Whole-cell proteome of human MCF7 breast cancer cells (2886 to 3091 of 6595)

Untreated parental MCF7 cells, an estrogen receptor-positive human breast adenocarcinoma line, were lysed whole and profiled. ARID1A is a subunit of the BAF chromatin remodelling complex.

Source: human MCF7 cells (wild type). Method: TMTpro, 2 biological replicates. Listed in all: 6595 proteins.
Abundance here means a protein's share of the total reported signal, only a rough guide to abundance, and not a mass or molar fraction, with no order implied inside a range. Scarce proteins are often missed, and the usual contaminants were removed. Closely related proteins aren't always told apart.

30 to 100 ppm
- AAMP
- ACAD11
- ACSL3
- AK1
- AKAP8L
- ALG2
- ALG5
- ANKHD1
- AP2S1
- APPL1
- APTX
- ARHGAP12
- ASCC2
- ASRGL1
- ATOX1
- ATP5MG
- ATP6AP2
- ATPAF2
- ATXN2
- BACC1
- BANF1
- BAZ1A
- BDH1
- BRK1
- C2CD5
- CAB39
- CAMK2G
- CCDC43
- CD46
- CDK5
- CEP131
- CEPT1
- CFAP20
- CGGBP1
- CHMP6
- CHP1
- CLK1
- CLP1
- COLGALT1
- COX6C
- CTDSPL2
- CYB561
- CZIB
- DDX50
- DNAJC19
- DNTTIP1
- DUSP3
- DYNLL1
- EFHD2
- EIF4E
- ELMO2
- EML2
- ENOPH1
- ENSEMBL:ENSBTAP00000032840 – (Bos taurus) similar to apolipoprotein B, partial
- EXOC6
- EXOSC7
- FARS2
- FASTKD5
- FKBP9
- FUNDC2
- FUT8
- FYTTD1
- GFM2
- GGH
- GLS
- GMPPB
- GPC4
- H3C1
- HAUS3
- HDAC6
- HECTD3
- HELZ2
- HMMR
- HSPA12A
- IFT25
- INTS11
- IRAK4
- ITM2B
- IVNS1ABP
- JAGN1
- KIAA0319L
- KLC2
- KPNA3
- KRI1
- LANCL1
- LBR
- LGALS8
- LMO7
- LSM1
- MAK16
- MAOA
- MB
- MCTS1
- MFN2
- MICU2
- MINPP1
- MNAT1
- MORF4L2
- MRPL41
- MRPL45
- MRPS17
- MSTO1
- MTCH1
- MTCH2
- MTMR6
- MTX2
- NBEA
- NDUFAF7
- NDUFB10
- NEDD4L
- NEK7
- NHSL3
- NLE1
- NMNAT1
- NMRAL1
- NMT1
- NOA1
- NOL9
- NRDE2
- OGFR
- OPLAH
- ORC5
- OXR1
- PBK
- PDCD10
- PDE12
- PELO
- PHF14
- PIN4
- PKP4
- PNPO
- POFUT1
- POLR2E
- POLR2G
- PPIL3
- PPIL4
- PPP1CB
- PRAF2
- PREPL
- PRKAR1B
- PTBP3
- PTP4A2
- PTPRK
- QNG1
- RAB27A
- RAB9A
- RALB
- RBM26
- REEP6
- RFX1
- RICTOR
- RNF114
- RP2
- RPS6KA3
- RRAGC
- RSBN1
- RTN4IP1
- RXRA
- SCAMP3
- SCD
- SETDB1
- SLC12A7
- SLC25A4
- SLC2A1
- SLC44A1
- SMAP2
- SNF8
- SOD2
- SPATA20
- SPATS2L
- SPC24
- SPRYD7
- SRBD1
- SRP19
- SSR1
- STAT2
- STRN4
- STX18
- TAB1
- TACSTD2
- TAX1BP3
- TBC1D1
- TIGAR
- TIPRL
- TMA16
- TMEM167B
- TMEM97
- TOP3A
- TRAPPC12
- TTC4
- UBE2Z
- UBE3C
- UBR1
- USP19
- USP28
- UTP11
- UTP18
- VAT1
- VIPAS39
- VPS37B
- VPS51
- VPS53
- WDR46
- XPO4
- ZC3H18
- ZC3H7B